== Schizosaccharomyces pombe mug108 – Meiotically up-regulated gene 108 protein ==

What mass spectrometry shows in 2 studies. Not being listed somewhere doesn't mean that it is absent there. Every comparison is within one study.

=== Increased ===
• Schizosaccharomyces pombe whole-cell lysates | phosphate-free medium for 4 h vs before starvation | 5×
• Schizosaccharomyces pombe whole-cell lysates | phosphate-free medium for 8 h vs before starvation | 14×
• Schizosaccharomyces pombe whole-cell lysates | phosphate-free medium for 12 h vs before starvation | 18×
• Schizosaccharomyces pombe whole-cell lysates | phosphate-free medium for 24 h vs before starvation | 20×
• culture medium of Schizosaccharomyces pombe cells grown in defined synthetic medium for 12 h | phosphate starvation for 12 h vs phosphate-replete medium | 1.5× (n=3)